## glmS – Glutamine--fructose-6-phosphate aminotransferase [isomerizing], Bordetella pertussis

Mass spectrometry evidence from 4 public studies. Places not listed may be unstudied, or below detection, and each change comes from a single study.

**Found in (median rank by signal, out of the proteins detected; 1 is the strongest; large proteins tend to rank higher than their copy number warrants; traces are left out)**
cultured cells [#420 of 1500 (4 studies, 89 to 600)]

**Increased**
50 mM MgSO4 modulating conditions vs non-modulating conditions, in wild type — Bordetella pertussis Tohama I cells grown in Stainer-Scholte medium — 6.5× (n=5)

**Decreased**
JN1 rplN 5'-UTR mutant vs wild type — Bordetella pertussis Tohama I bacterial cells grown in Stainer-Scholte medium — 1.8× (n=3)